**P4HB Protein disulfide-isomerase, Gallus gallus**

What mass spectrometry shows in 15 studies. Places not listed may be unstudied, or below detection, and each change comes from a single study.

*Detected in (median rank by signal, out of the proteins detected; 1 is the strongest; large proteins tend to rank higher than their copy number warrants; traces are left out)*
  embryonic fibroblasts: rank 12 of 2300 (1 study)
  liver: rank 54 of 3300 (2 studies, 34 to 74)
  skeletal muscle: rank 31 of 1000 (1 study)
  DT40 cells: rank 78 of 5100 (2 studies, 44 to 110)
  bursa of Fabricius (Gallus gallus with Reticuloendotheliosis virus): rank 110 of 5600 (1 study)
  chondrogenic micromass culture: rank 150 of 5900 (1 study)
  midbrain: rank 180 of 5800 (1 study)
  upper beak epithelium: rank 120 of 1500 (1 study)
  brain: rank 330 of 6300 (1 study)
  egg tooth: rank 190 of 1400 (1 study)
  breast muscle: rank 320 of 840 (2 studies, 250 to 390)
  blood plasma: rank 340 of 660 (1 study)

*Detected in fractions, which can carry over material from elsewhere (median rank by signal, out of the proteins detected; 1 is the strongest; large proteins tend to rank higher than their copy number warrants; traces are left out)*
  pectoralis major muscle, sarcoplasmic reticulum: rank 98 of 1700 (1 study)
  DT40 cells, chromatin: rank 1200 of 5700 (1 study)

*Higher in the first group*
  chondrogenic micromass cultures from chicken embryonic limb bud chondroprogenitor cells | day 15 vs day 1 of chondrogenic culture | 6.7-fold (n=3)
  chondrogenic micromass cultures from chicken embryonic limb bud chondroprogenitor cells | day 6 vs day 1 of chondrogenic culture | 3.2-fold (n=3)

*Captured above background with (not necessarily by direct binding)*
  pull-downs of centriolar satellites from sucrose gradient fractions of chicken STIL knockout DT40 cells expressing PCM1-GFP | anti-GFP pull-down of PCM1-GFP vs IgG control pull-down, in STIL knockout cells | 34-fold (n=4)

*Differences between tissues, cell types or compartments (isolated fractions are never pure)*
  Gallus gallus embryo cells | migrasomes (collagen) vs cell body | 2.7-fold higher (n=3)
  Gallus gallus embryo cells | migrasomes (trypsin) vs cell body | 2.8-fold higher (n=2)